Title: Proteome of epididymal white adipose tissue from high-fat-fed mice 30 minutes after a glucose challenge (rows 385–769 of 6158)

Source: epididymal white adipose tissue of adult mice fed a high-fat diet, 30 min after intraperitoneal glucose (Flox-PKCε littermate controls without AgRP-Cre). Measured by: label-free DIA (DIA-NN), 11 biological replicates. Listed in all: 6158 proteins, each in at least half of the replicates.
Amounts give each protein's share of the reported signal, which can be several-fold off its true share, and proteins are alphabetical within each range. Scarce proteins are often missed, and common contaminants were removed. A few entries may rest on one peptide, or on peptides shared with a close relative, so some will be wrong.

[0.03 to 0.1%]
Abcb9 (ABC-type oligopeptide transporter ABCB9) [Q9JJ59]; Acaa1a (3-ketoacyl-CoA thiolase A, peroxisomal) [Q921H8]; Acly (ATP-citrate synthase) [Q91V92]; Acsl6 (Long-chain-fatty-acid--CoA ligase 6) [Q91WC3]; Aebp1 (Adipocyte enhancer-binding protein 1) [Q640N1]; Akap12 (A-kinase anchor protein 12) [Q9WTQ5]; Aldh4a1 (Delta-1-pyrroline-5-carboxylate dehydrogenase, mitochondrial) [Q8CHT0]; Anxa7 (Annexin A7) [Q07076]; Apmap (Adipocyte plasma membrane-associated protein) [Q9D7N9]; Apoc1 (Apolipoprotein C-I) [P34928]; Arf4 (ADP-ribosylation factor 4) [P61750]; Arl3 (ADP-ribosylation factor-like protein 3) [Q9WUL7]; B2m (Beta-2-microglobulin) [P01887]; Bphl (Serine hydrolase BPHL) [Q8R164]; Bpnt1 (3'(2'),5'-bisphosphate nucleotidase 1) [Q9Z0S1]; C3 (Complement C3) [P01027]; Ca1 (Carbonic anhydrase 1) [P13634].
Camk2d (Calcium/calmodulin-dependent protein kinase type II subunit delta) [Q6PHZ2]; Capza2 (F-actin-capping protein subunit alpha-2) [P47754]; Carhsp1 (Calcium-regulated heat stable protein 1) [Q9CR86]; Cct2 (T-complex protein 1 subunit beta) [P80314]; Cdc25b (M-phase inducer phosphatase 2) [P30306]; Clic1 (Chloride intracellular channel protein 1) [Q9Z1Q5]; Clic4 (Chloride intracellular channel protein 4) [Q9QYB1]; Col5a3; Col6a6 (Collagen alpha-6(VI) chain) [Q8C6K9]; Coro1a (Coronin-1A) [O89053]; Coro1c (Coronin-1C) [Q9WUM4]; Cox4i1 (Cytochrome c oxidase subunit 4 isoform 1, mitochondrial) [P19783]; Cpa3 (Mast cell carboxypeptidase A) [P15089]; Cpt2 (Carnitine O-palmitoyltransferase 2, mitochondrial) [P52825]; Dlst (Dihydrolipoyllysine-residue succinyltransferase component of 2-oxoglutarate dehydrogenase complex, mitochondrial) [Q9D2G2]; Dpysl2 (Dihydropyrimidinase-related protein 2) [O08553]; Echdc1 (Ethylmalonyl-CoA decarboxylase) [Q9D9V3].
Eif3a (Eukaryotic translation initiation factor 3 subunit A) [P23116]; Enpep (Glutamyl aminopeptidase) [P16406]; Fgg (Fibrinogen gamma chain) [Q8VCM7]; G3bp1 (Ras GTPase-activating protein-binding protein 1) [P97855]; Glg1 (Golgi apparatus protein 1) [Q61543]; Glrx3 (Glutaredoxin-3) [Q9CQM9]; Gna11 (Guanine nucleotide-binding protein subunit alpha-11) [P21278]; Got2 (Aspartate aminotransferase, mitochondrial) [P05202]; Gpt (Alanine aminotransferase 1) [Q8QZR5]; Gsta3 (Glutathione S-transferase A3) [P30115]; H2-Q10 (H-2 class I histocompatibility antigen, Q10 alpha chain) [P01898]; Hadha (Trifunctional enzyme subunit alpha, mitochondrial) [Q8BMS1]; Hibadh (3-hydroxyisobutyrate dehydrogenase, mitochondrial) [Q99L13]; Hmox1 (Heme oxygenase 1) [P14901]; Hnrnpab (Heterogeneous nuclear ribonucleoprotein A/B) [Q99020]; Hsd17b12 (Very-long-chain 3-oxoacyl-CoA reductase) [O70503]; Hsdl2 (Hydroxysteroid dehydrogenase-like protein 2) [Q2TPA8].
Hyou1 (Hypoxia up-regulated protein 1) [Q9JKR6]; Idh3g (Isocitrate dehydrogenase [NAD] subunit gamma 1, mitochondrial) [P70404]; Immt (MICOS complex subunit Mic60) [Q8CAQ8]; Iqgap1 (Ras GTPase-activating-like protein IQGAP1) [Q9JKF1]; Itga7 (Integrin alpha-7) [Q61738]; Jchain (Immunoglobulin J chain) [P01592]; Kng1 (Kininogen-1) [O08677]; Kpnb1 (Importin subunit beta-1) [P70168]; Kras (GTPase KRas) [P32883]; Lama2 (Laminin subunit alpha-2) [Q60675]; Lap3 (Cytosol aminopeptidase) [Q9CPY7]; Lasp1 (LIM and SH3 domain protein 1) [Q61792]; Lipa (Lysosomal acid lipase/cholesteryl ester hydrolase) [Q9Z0M5]; Lman2 (Vesicular integral-membrane protein VIP36) [Q9DBH5]; Lpp (Lipoma-preferred partner homolog) [Q8BFW7]; Mapk3 (Mitogen-activated protein kinase 3) [Q63844]; Mccc1 (Methylcrotonoyl-CoA carboxylase subunit alpha, mitochondrial) [Q99MR8].
Mpp1 (55 kDa erythrocyte membrane protein) [P70290]; Naxe (NAD(P)H-hydrate epimerase) [Q8K4Z3]; Nme1 (Nucleoside diphosphate kinase A) [P15532]; Npc2 (NPC intracellular cholesterol transporter 2) [Q9Z0J0]; Pccb (Propionyl-CoA carboxylase beta chain, mitochondrial) [Q99MN9]; Pgrmc1 (Membrane-associated progesterone receptor component 1) [O55022]; Ppp2r1a (Serine/threonine-protein phosphatase 2A 65 kDa regulatory subunit A alpha isoform) [Q76MZ3]; Prcd (Photoreceptor disk component PRCD) [Q00LT2]; Prkcsh (Glucosidase 2 subunit beta) [O08795]; Prxl2b (Prostamide/prostaglandin F synthase) [Q9DB60]; Psat1 (Phosphoserine aminotransferase) [Q99K85]; Psma3 (Proteasome subunit alpha type-3) [O70435]; Psmb4 (Proteasome subunit beta type-4) [P99026]; Psmb6 (Proteasome subunit beta type-6) [Q60692]; Psmc1 (26S proteasome regulatory subunit 4) [P62192]; Psme1 (Proteasome activator complex subunit 1) [P97371]; Ptges3 (Prostaglandin E synthase 3) [Q9R0Q7].
Ptms (Parathymosin) [Q9D0J8]; Rab21 (Ras-related protein Rab-21) [P35282]; Rabl6 (Rab-like protein 6) [Q5U3K5]; Rack1 (Small ribosomal subunit protein RACK1) [P68040]; Rpl11 (Large ribosomal subunit protein uL5) [Q9CXW4]; Rpl15 (Large ribosomal subunit protein eL15) [Q9CZM2]; Rpl22 (Large ribosomal subunit protein eL22) [P67984]; Rpl27a (Large ribosomal subunit protein uL15) [P14115]; Rplp1 (Large ribosomal subunit protein P1) [P47955]; Rplp2 (Large ribosomal subunit protein P2) [P99027]; Rps13 (Small ribosomal subunit protein uS15) [P62301]; Rps20 (Small ribosomal subunit protein uS10) [P60867]; Rps25 (Small ribosomal subunit protein eS25) [P62852]; Rps26 (Small ribosomal subunit protein eS26) [P62855]; Rsu1 (Ras suppressor protein 1) [Q01730]; Sar1a (Small COPII coat GTPase SAR1A) [P36536]; Sdhb (Succinate dehydrogenase [ubiquinone] iron-sulfur subunit, mitochondrial) [Q9CQA3].
Sdhc (Succinate dehydrogenase cytochrome b560 subunit, mitochondrial) [Q9CZB0]; Sec23a (Protein transport protein Sec23A) [Q01405]; Selenbp1 (Methanethiol oxidase) [P17563]; Septin2 (Septin-2) [P42208]; Serpinc1 (Antithrombin-III) [P32261]; Sh3bgrl (Adapter Sh3bgrl) [Q9JJU8]; Sh3bgrl3 (SH3 domain-binding glutamic acid-rich-like protein 3) [Q91VW3]; Sh3glb2 (Endophilin-B2) [Q8R3V5]; Slc1a5 (Neutral amino acid transporter B(0)) [P51912]; Slc25a3 (Solute carrier family 25 member 3) [Q8VEM8]; Slc27a1 (Long-chain fatty acid transport protein 1) [Q60714]; Slc3a2 (Amino acid transporter heavy chain SLC3A2) [P10852]; Slc4a1 (Band 3 anion transport protein) [P04919]; Snd1 (Staphylococcal nuclease domain-containing protein 1) [Q78PY7]; Snx2 (Sorting nexin-2) [Q9CWK8]; Tgm2 (Protein-glutamine gamma-glutamyltransferase 2) [P21981]; Tinagl1 (Tubulointerstitial nephritis antigen-like) [Q99JR5].
Tpd52l2 (Tumor protein D54) [Q9CYZ2]; Tpt1 (Translationally-controlled tumor protein) [P63028]; Tubb3 (Tubulin beta-3 chain) [Q9ERD7]; Tufm (Elongation factor Tu, mitochondrial) [Q8BFR5]; Txndc17 (Thioredoxin domain-containing protein 17) [Q9CQM5]; Ube2n (Ubiquitin-conjugating enzyme E2 N) [P61089]; Uqcr10 (Cytochrome b-c1 complex subunit 9) [Q8R1I1]; Uqcrfs1 (Cytochrome b-c1 complex subunit Rieske, mitochondrial) [Q9CR68]; Uqcrq (Cytochrome b-c1 complex subunit 8) [Q9CQ69]; Vdac2 (Non-selective voltage-gated ion channel VDAC2) [Q60930]; Vwa5a (von Willebrand factor A domain-containing protein 5A) [Q99KC8].

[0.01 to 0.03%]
Abcb6 (ATP-binding cassette sub-family B member 6) [Q9DC29]; Abcd3 (ATP-binding cassette sub-family D member 3) [P55096]; Abhd14b (Putative protein-lysine deacylase ABHD14B) [Q8VCR7]; Ablim1 (Actin-binding LIM protein 1) [Q8K4G5]; Abracl (Costars family protein ABRACL) [Q4KML4]; Acadvl (Very long-chain specific acyl-CoA dehydrogenase, mitochondrial) [P50544]; Acot9 (Acyl-coenzyme A thioesterase 9, mitochondrial) [Q9R0X4]; Acox1 (Peroxisomal acyl-coenzyme A oxidase 1) [Q9R0H0]; Acp1 (Low molecular weight phosphotyrosine protein phosphatase) [Q9D358]; Actb (Actin, cytoplasmic 1) [P60710]; Adk (Adenosine kinase) [P55264]; Afm (Afamin) [O89020]; Ahnak2; Aimp1 (Aminoacyl tRNA synthase complex-interacting multifunctional protein 1) [P31230]; Akr7a2 (Aflatoxin B1 aldehyde reductase member 2) [Q8CG76]; Aldh1a1 (Aldehyde dehydrogenase 1A1) [P24549]; Aldh1a7 (Aldehyde dehydrogenase, cytosolic 1) [O35945].
Anp32b (Acidic leucine-rich nuclear phosphoprotein 32 family member B) [Q9EST5]; Anpep (Aminopeptidase N) [P97449]; Aox1 (Aldehyde oxidase 1) [O54754]; Apeh (Acylamino-acid-releasing enzyme) [Q8R146]; Apoh (Beta-2-glycoprotein 1) [Q01339]; Apoo (MICOS complex subunit Mic26) [Q9DCZ4]; App (Amyloid-beta precursor protein) [P12023]; Aqp1 (Aquaporin-1) [Q02013]; Arpc5 (Actin-related protein 2/3 complex subunit 5) [Q9CPW4]; Aspn (Asporin) [Q99MQ4]; Atic (Bifunctional purine biosynthesis protein ATIC) [Q9CWJ9]; Atl2 (Atlastin-2) [Q6PA06]; Atp6v1e1 (V-type proton ATPase subunit E 1) [P50518]; Atxn10 (Ataxin-10) [P28658]; Banf1 (Barrier-to-autointegration factor) [O54962]; Blmh (Bleomycin hydrolase) [Q8R016]; Bpgm (Bisphosphoglycerate mutase) [P15327].
C1qbp (Complement component 1 Q subcomponent-binding protein, mitochondrial) [O35658]; Ca5b (Carbonic anhydrase 5B, mitochondrial) [Q9QZA0]; Cald1; Cap1 (Adenylyl cyclase-associated protein 1) [P40124]; Capns1 (Calpain small subunit 1) [O88456]; Capza1 (F-actin-capping protein subunit alpha-1) [P47753]; Capzb (F-actin-capping protein subunit beta) [P47757]; Cbr1 (Carbonyl reductase [NADPH] 1) [P48758]; Cd151 (CD151 antigen) [O35566]; Cd1d1 (Antigen-presenting glycoprotein CD1d1) [P11609]; Cd47 (Leukocyte surface antigen CD47) [Q61735]; Cd81 (CD81 antigen) [P35762]; Chchd3 (MICOS complex subunit Mic19) [Q9CRB9]; Chp1 (Calcineurin B homologous protein 1) [P61022]; Clta (Clathrin light chain A) [O08585]; Cmpk2 (UMP-CMP kinase 2, mitochondrial) [Q3U5Q7]; Col18a1 (Collagen alpha-1(XVIII) chain) [P39061].
Col4a1 (Collagen alpha-1(IV) chain) [P02463]; Comt (Catechol O-methyltransferase) [O88587]; Copa (Coatomer subunit alpha) [Q8CIE6]; Cope (Coatomer subunit epsilon) [O89079]; Coro1b (Coronin-1B) [Q9WUM3]; Cox6b1 (Cytochrome c oxidase subunit 6B1) [P56391]; Crk (Adapter molecule crk) [Q64010]; Crtac1 (Cartilage acidic protein 1) [Q8R555]; Ctss (Cathepsin S) [O70370]; Cttn (Src substrate cortactin) [Q60598]; Cyp4b1 (Cytochrome P450 4B1) [Q64462]; Dbt (Lipoamide acyltransferase component of branched-chain alpha-keto acid dehydrogenase complex, mitochondrial) [P53395]; Dctn2 (Dynactin subunit 2) [Q99KJ8]; Ddah1 (N(G),N(G)-dimethylarginine dimethylaminohydrolase 1) [Q9CWS0]; Ddah2 (Putative hydrolase DDAH2) [Q99LD8]; Ddost (Dolichyl-diphosphooligosaccharide--protein glycosyltransferase 48 kDa subunit) [O54734]; Dhdh (Trans-1,2-dihydrobenzene-1,2-diol dehydrogenase) [Q9DBB8].
Dhrs1 (Dehydrogenase/reductase SDR family member 1) [Q99L04]; Dhrs7 (Dehydrogenase/reductase SDR family member 7) [Q9CXR1]; Dhrs7b (Dehydrogenase/reductase SDR family member 7B) [Q99J47]; Dnaja1 (DnaJ homolog subfamily A member 1) [P63037]; Dnpep (Aspartyl aminopeptidase) [Q9Z2W0]; Dpep1 (Dipeptidase 1) [P31428]; Dusp3 (Dual specificity protein phosphatase 3) [Q9D7X3]; Dync1li1 (Cytoplasmic dynein 1 light intermediate chain 1) [Q8R1Q8]; Efemp1 (EGF-containing fibulin-like extracellular matrix protein 1) [Q8BPB5]; Ehd4 (EH domain-containing protein 4) [Q9EQP2]; Eif3g (Eukaryotic translation initiation factor 3 subunit G) [Q9Z1D1]; Eif3i (Eukaryotic translation initiation factor 3 subunit I) [Q9QZD9]; Eif4a1 (Eukaryotic initiation factor 4A-I) [P60843]; Elavl1 (ELAV-like protein 1) [P70372]; Entpd2 (Ectonucleoside triphosphate diphosphohydrolase 2) [O55026]; Erp29 (Endoplasmic reticulum resident protein 29) [P57759]; Etf1 (Eukaryotic peptide chain release factor subunit 1) [Q8BWY3].
F12 (Coagulation factor XII) [Q80YC5]; F13a1 (Coagulation factor XIII A chain) [Q8BH61]; F2 (Prothrombin) [P19221]; Fam162a (Protein FAM162A) [Q9D6U8]; Fcgrt (IgG receptor FcRn large subunit p51) [Q61559]; Fhl3 (Four and a half LIM domains protein 3) [Q9R059]; Fkbp1a (Peptidyl-prolyl cis-trans isomerase FKBP1A) [P26883]; Fkbp2 (Peptidyl-prolyl cis-trans isomerase FKBP2) [P45878]; Flnb (Filamin-B) [Q80X90]; Gfer (FAD-linked sulfhydryl oxidase ALR) [P56213]; Glo1 (Lactoylglutathione lyase) [Q9CPU0]; Gnb2 (Guanine nucleotide-binding protein G(I)/G(S)/G(T) subunit beta-2) [P62880]; Gng12 (Guanine nucleotide-binding protein G(I)/G(S)/G(O) subunit gamma-12) [Q9DAS9]; Gpnmb (Transmembrane glycoprotein NMB) [Q99P91]; Gpx7 (Glutathione peroxidase 7) [Q99LJ6]; Grb2 (Growth factor receptor-bound protein 2) [Q60631]; Gstp1 (Glutathione S-transferase P 1) [P19157].
Gusb (Beta-glucuronidase) [P12265]; Hibch (3-hydroxyisobutyryl-CoA hydrolase, mitochondrial) [Q8QZS1]; Hint1 (Adenosine 5'-monophosphoramidase HINT1) [P70349]; Hnrnpa0 (Heterogeneous nuclear ribonucleoprotein A0) [Q9CX86]; Hnrnpl (Heterogeneous nuclear ribonucleoprotein L) [Q8R081]; Hsd17b10 (3-hydroxyacyl-CoA dehydrogenase type-2) [O08756]; Hspa12a (Heat shock 70 kDa protein 12A) [Q8K0U4]; Htatip2 (Protein HTATIP2) [Q9Z2G9]; Iars2 (Isoleucine--tRNA ligase, mitochondrial) [Q8BIJ6]; Ier5 (Immediate early response gene 5 protein) [O89113]; Iffo1 (Non-homologous end joining factor IFFO1) [Q8BXL9]; Inmt (Indolethylamine N-methyltransferase) [P40936]; Itm2b (Integral membrane protein 2B) [O89051]; Itpa (Inosine triphosphate pyrophosphatase) [Q9D892]; Lamp2 (Lysosome-associated membrane glycoprotein 2) [P17047]; Lman1 (Protein ERGIC-53) [Q9D0F3]; Lpgat1 (Acyl-CoA:lysophosphatidylglycerol acyltransferase 1) [Q91YX5].
Lrg1; Lrp1 (Prolow-density lipoprotein receptor-related protein 1) [Q91ZX7]; Macroh2a1 (Core histone macro-H2A.1) [Q9QZQ8]; Manba (Beta-mannosidase) [Q8K2I4]; Manf (Mesencephalic astrocyte-derived neurotrophic factor) [Q9CXI5]; Map7d1 (MAP7 domain-containing protein 1) [A2AJI0]; Mccc2 (Methylcrotonoyl-CoA carboxylase beta chain, mitochondrial) [Q3ULD5]; Memo1 (Protein MEMO1) [Q91VH6]; Mest (Mesoderm-specific transcript protein) [Q07646]; Mfge8 (Lactadherin) [P21956]; Mlec (Malectin) [Q6ZQI3]; Mmgt1 (ER membrane protein complex subunit 5) [Q8K273]; Mrc1 (Macrophage mannose receptor 1) [Q61830]; Mri1 (Methylthioribose-1-phosphate isomerase) [Q9CQT1]; Mtarc2 (Mitochondrial amidoxime reducing component 2) [Q922Q1]; Mvp (Major vault protein) [Q9EQK5]; Myl9 (Myosin regulatory light polypeptide 9) [Q9CQ19].
Nap1l1 (Nucleosome assembly protein 1-like 1) [P28656]; Napa (Alpha-soluble NSF attachment protein) [Q9DB05]; Ncl (Nucleolin) [P09405]; Ndufa6 (NADH dehydrogenase [ubiquinone] 1 alpha subcomplex subunit 6) [Q9CQZ5]; Ndufa8 (NADH dehydrogenase [ubiquinone] 1 alpha subcomplex subunit 8) [Q9DCJ5]; Ndufa9 (NADH dehydrogenase [ubiquinone] 1 alpha subcomplex subunit 9, mitochondrial) [Q9DC69]; Ndufb1 (NADH dehydrogenase [ubiquinone] 1 beta subcomplex subunit 1) [P0DN34]; Ndufb7 (NADH dehydrogenase [ubiquinone] 1 beta subcomplex subunit 7) [Q9CR61]; Ndufs2 (NADH dehydrogenase [ubiquinone] iron-sulfur protein 2, mitochondrial) [Q91WD5]; Ndufs3 (NADH dehydrogenase [ubiquinone] iron-sulfur protein 3, mitochondrial) [Q9DCT2]; Nedd4 (E3 ubiquitin-protein ligase NEDD4) [P46935]; Nedd8 (Ubiquitin-like protein NEDD8) [P29595]; Nnmt (Nicotinamide N-methyltransferase) [O55239]; Npc1 (NPC intracellular cholesterol transporter 1) [O35604]; Npm1 (Nucleophosmin) [Q61937]; Npr3 (Atrial natriuretic peptide receptor 3) [P70180]; Nptn (Neuroplastin) [P97300].
Nqo2 (Ribosyldihydronicotinamide dehydrogenase [quinone]) [Q9JI75]; Nup85 (Nuclear pore complex protein Nup85) [Q8R480]; Ogdh (2-oxoglutarate dehydrogenase complex component E1) [Q60597]; Orm1 (Alpha-1-acid glycoprotein 1) [Q60590]; Oxct1 (Succinyl-CoA:3-ketoacid coenzyme A transferase 1, mitochondrial) [Q9D0K2]; Pafah1b2 (Platelet-activating factor acetylhydrolase IB subunit alpha2) [Q61206]; Pcbp1 (Poly(rC)-binding protein 1) [P60335]; Pcyox1 (Prenylcysteine oxidase 1) [Q9CQF9]; Pdcd6ip (Programmed cell death 6-interacting protein) [Q9WU78]; Pdhb (Pyruvate dehydrogenase E1 component subunit beta, mitochondrial) [Q9D051]; Pdxk (Pyridoxal kinase) [Q8K183]; Pgls (6-phosphogluconolactonase) [Q9CQ60]; Phb2 (Prohibitin-2) [O35129]; Phf5a (PHD finger-like domain-containing protein 5A) [P83870]; Plg (Plasminogen) [P20918]; Plod3 (Multifunctional procollagen lysine hydroxylase and glycosyltransferase LH3) [Q9R0E1]; Pls3 (Plastin-3) [Q99K51].
Pnpla2 (Patatin-like phospholipase domain-containing protein 2) [Q8BJ56]; Postn (Periostin) [Q62009]; Ppm1f (Protein phosphatase 1F) [Q8CGA0]; Psma2 (Proteasome subunit alpha type-2) [P49722]; Psma4 (Proteasome subunit alpha type-4) [Q9R1P0]; Psmb1 (Proteasome subunit beta type-1) [O09061]; Psmc2 (26S proteasome regulatory subunit 7) [P46471]; Psmc4 (26S proteasome regulatory subunit 6B) [P54775]; Psmd6 (26S proteasome non-ATPase regulatory subunit 6) [Q99JI4]; Ptbp1 (Polypyrimidine tract-binding protein 1) [P17225]; Ptges2 (Prostaglandin E synthase 2) [Q8BWM0]; Ptpa (Serine/threonine-protein phosphatase 2A activator) [P58389]; Ptpn11 (Tyrosine-protein phosphatase non-receptor type 11) [P35235]; Pxn (Paxillin) [Q8VI36]; Qdpr (Dihydropteridine reductase) [Q8BVI4]; Rab11b (Ras-related protein Rab-11B) [P46638]; Rab18 (Ras-related protein Rab-18) [P35293].
Rab2a (Ras-related protein Rab-2A) [P53994]; Rac2 (Ras-related C3 botulinum toxin substrate 2) [Q05144]; Rbp4 (Retinol-binding protein 4) [Q00724]; Rdx (Radixin) [P26043]; Retn (Resistin) [Q99P87]; Rnh1 (Ribonuclease inhibitor) [Q91VI7]; Rpl10a (Large ribosomal subunit protein uL1) [P53026]; Rpl23a (Large ribosomal subunit protein uL23) [P62751]; Rpl27 (Large ribosomal subunit protein eL27) [P61358]; Rpl28 (Large ribosomal subunit protein eL28) [P41105]; Rpl32 (Large ribosomal subunit protein eL32) [P62911]; Rpl38 (Large ribosomal subunit protein eL38) [Q9JJI8]; Rpl4 (Large ribosomal subunit protein uL4) [Q9D8E6]; Rpl7 (Large ribosomal subunit protein uL30) [P14148]; Rpl8 (Large ribosomal subunit protein uL2) [P62918]; Rplp0 (Large ribosomal subunit protein uL10) [P14869]; Rps11 (Small ribosomal subunit protein uS17) [P62281].
Rps16 (Small ribosomal subunit protein uS9) [P14131]; Rps2 (Small ribosomal subunit protein uS5) [P25444]; Rps23 (Small ribosomal subunit protein uS12) [P62267]; Rps24 (Small ribosomal subunit protein eS24) [P62849]; Rps28 (Small ribosomal subunit protein eS28) [P62858]; Rps3 (Small ribosomal subunit protein uS3) [P62908]; Rps5 (Small ribosomal subunit protein uS7) [P97461]; Rps6ka3 (Ribosomal protein S6 kinase alpha-3) [P18654]; Rps8 (Small ribosomal subunit protein eS8) [P62242]; S100a13 (Protein S100-A13) [P97352]; Sar1b (Small COPII coat GTPase SAR1B) [Q9CQC9]; Sec22b (Vesicle-trafficking protein SEC22b) [O08547]; Septin7 (Septin-7) [O55131]; Septin9 (Septin-9) [Q80UG5]; Serbp1 (SERPINE1 mRNA-binding protein 1) [Q9CY58]; Serpinf2 (Alpha-2-antiplasmin) [Q61247]; Sgcb (Beta-sarcoglycan) [P82349].
Siglec1 (Sialoadhesin) [Q62230]; Skp1 (S-phase kinase-associated protein 1) [Q9WTX5]; Snx1 (Sorting nexin-1) [Q9WV80]; Snx12 (Sorting nexin-12) [O70493]; Snx3 (Sorting nexin-3) [O70492]; Snx9 (Sorting nexin-9) [Q91VH2]; Sorbs2 (Sorbin and SH3 domain-containing protein 2) [Q3UTJ2]; Spr (Sepiapterin reductase) [Q64105]; Srsf3 (Serine/arginine-rich splicing factor 3) [P84104]; Ssr1 (Translocon-associated protein subunit alpha) [Q9CY50]; Ssr4 (Translocon-associated protein subunit delta) [Q62186]; Tbcb (Tubulin-folding cofactor B) [Q9D1E6]; Tcp1 (T-complex protein 1 subunit alpha) [P11983]; Timp2 (Metalloproteinase inhibitor 2) [P25785]; Tln2 (Talin-2) [Q71LX4]; Tmed10 (Transmembrane emp24 domain-containing protein 10) [Q9D1D4]; Tmed9 (Transmembrane emp24 domain-containing protein 9) [Q99KF1].
Tmem109 (Voltage-gated monoatomic cation channel TMEM109) [Q3UBX0]; Tmem120b (Transmembrane protein 120B) [Q3TA38]; Tpm2 (Tropomyosin beta chain) [P58774]; Tpm3 (Tropomyosin alpha-3 chain) [P21107]; Trarg1 (Trafficking regulator of GLUT4 1) [Q8C838]; Tsn (Translin) [Q62348]; Twf1 (Twinfilin-1) [Q91YR1]; Txnl1 (Thioredoxin-like protein 1) [Q8CDN6]; Uap1l1 (UDP-N-acetylhexosamine pyrophosphorylase-like protein 1) [Q3TW96]; Ufm1 (Ubiquitin-fold modifier 1) [P61961]; Umps (Uridine 5'-monophosphate synthase) [P13439]; Uqcrc2 (Cytochrome b-c1 complex subunit 2, mitochondrial) [Q9DB77]; Usp5 (Ubiquitin carboxyl-terminal hydrolase 5) [P56399]; Vapb (Vesicle-associated membrane protein-associated protein B) [Q9QY76]; Vps26a (Vacuolar protein sorting-associated protein 26A) [P40336]; Xdh (Xanthine dehydrogenase/oxidase) [Q00519]; Ywhah (14-3-3 protein eta) [P68510].